CD630_25020 (Pyridoxal phosphate-dependent transferase) in Clostridioides difficile [Q182I8]

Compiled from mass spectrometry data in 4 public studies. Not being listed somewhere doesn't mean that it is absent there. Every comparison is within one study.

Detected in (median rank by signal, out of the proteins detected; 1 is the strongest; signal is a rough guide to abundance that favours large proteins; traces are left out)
cultured cells [no. 370 of 1600 (3 studies, 240 to 710)]
cultured cells (Clostridioides difficile with Agathobacter rectalis) [no. 550 of 1700 (1 study)]

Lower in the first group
co-culture with Agathobacter rectalis vs mono-culture [Clostridioides difficile 630 grown anaerobically in mGAM medium]: 2.7x (n=4)
spores vs vegetative cells [spores of Clostridioides difficile 630 vs vegetative cells of Clostridioides difficile 630 grown in culture]: 2.9x (n=3)